Schizosaccharomyces pombe Glutathione-independent glyoxalase hsp3101 (hsp3101) [O74914]

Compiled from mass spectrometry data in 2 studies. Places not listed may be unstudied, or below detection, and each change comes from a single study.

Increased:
• phosphate-free medium for 4 h vs before starvation [Schizosaccharomyces pombe whole-cell lysates]: 3.5-fold
• phosphate-free medium for 8 h vs before starvation [Schizosaccharomyces pombe whole-cell lysates]: 10-fold
• phosphate-free medium for 12 h vs before starvation [Schizosaccharomyces pombe whole-cell lysates]: 13-fold
• phosphate-free medium for 24 h vs before starvation [Schizosaccharomyces pombe whole-cell lysates]: 15-fold
• phosphate starvation for 12 h vs phosphate-replete medium [culture medium of Schizosaccharomyces pombe cells grown in defined synthetic medium for 12 h]: 14-fold (n=3)